Dnajc4 (DnaJ homolog subfamily C member 4) in Mus musculus [Q9D844]

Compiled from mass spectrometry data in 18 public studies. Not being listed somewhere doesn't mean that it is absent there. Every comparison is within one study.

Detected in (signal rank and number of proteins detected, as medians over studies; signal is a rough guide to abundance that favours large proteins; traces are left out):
• brown adipose tissue	#2900 of 6000 (3 studies, 2700 to 3800)
• intestinal crypts	#2800 of 4100 (1 study)
• heart	#3500 of 6000 (2 studies, 2700 to 4300)
• cardiomyocytes	#3600 of 5800 (2 studies, 3400 to 3900)
• right ventricle	#3500 of 5000 (2 studies, 3400 to 3500)
• adipose tissue	#4500 of 6500 (1 study)
• intestinal epithelial cells	#4900 of 7300 (1 study)

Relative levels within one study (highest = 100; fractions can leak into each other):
• heart 100, large intestine 34, gonadal adipose tissue 31

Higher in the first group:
• ultrapure mitochondria isolated from hearts of 17-week-old mice | Ssbp1 knockout vs control | 1.3× (n=5)

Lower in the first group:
• membrane fraction of bone marrow cells from INR leukemic mice cultured ex vivo | methyl beta-cyclodextrin (24 h) vs vehicle | 1.5× (n=3)
• EpCAM+ colonic epithelial cells sorted from distal colon of C57BL/6 mice | wild-type C. rodentium-attached cells (6 dpi) vs uninfected | 1.4× (n=3)
• primary hepatocytes isolated from liver of adult male C57BL/6NTac mice and 2D-cultured vs liver of adult male C57BL/6NTac mice | 24 h 2D culture of primary hepatocytes vs whole liver | quantified only in Liver (n=8)
• right ventricle of mice | Pkp2 conditional knockout vs control | 1.6× (n=5)